PC 16:0_16:2

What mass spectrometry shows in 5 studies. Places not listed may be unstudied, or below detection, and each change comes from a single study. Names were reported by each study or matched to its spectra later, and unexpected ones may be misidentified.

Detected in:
* iPSC-derived cardiomyocytes (Homo sapiens) | 1 study
* tongue (Homo sapiens) | 1 study
* feces (Homo sapiens) | 1 study
* U2OS cells (Homo sapiens) | 1 study
* optic tectum (Xenopus laevis) | 1 study

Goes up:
* oral squamous cell carcinoma vs healthy contralateral tongue tissue — tongue epithelial tissue of oral cancer patients — 3.8-fold (n=10)

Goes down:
* dimerizer (24 h) vs untreated — human U2OS osteosarcoma cells expressing Dmr-PERK — 1.6-fold (n=3)